# Homo sapiens Testis-specific H1 histone (H1-7) [Q75WM6]

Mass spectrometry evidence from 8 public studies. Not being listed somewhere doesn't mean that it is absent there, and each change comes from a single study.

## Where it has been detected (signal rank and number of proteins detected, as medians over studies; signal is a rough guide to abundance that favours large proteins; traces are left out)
sperm [rank 140 of 2600 (7 studies, 54 to 1600)]
semen [rank 720 of 1800 (1 study)]
testis [rank 3400 of 5700 (1 study)]